Title: Aedes aegypti 5568141 Calcium-transporting ATPase

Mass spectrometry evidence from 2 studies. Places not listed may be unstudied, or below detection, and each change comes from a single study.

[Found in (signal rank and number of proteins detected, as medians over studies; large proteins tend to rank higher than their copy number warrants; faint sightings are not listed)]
  testis (Aedes aegypti with Wolbachia pipientis): no. 200 of 2400 (1 study)
  embryo (Aedes aegypti with Wolbachia pipientis): no. 290 of 1000 (1 study)
  Aag-2 cells (Aedes aegypti with Chikungunya virus): no. 440 of 1300 (1 study)
  Aag-2 cells: no. 590 of 1400 (1 study)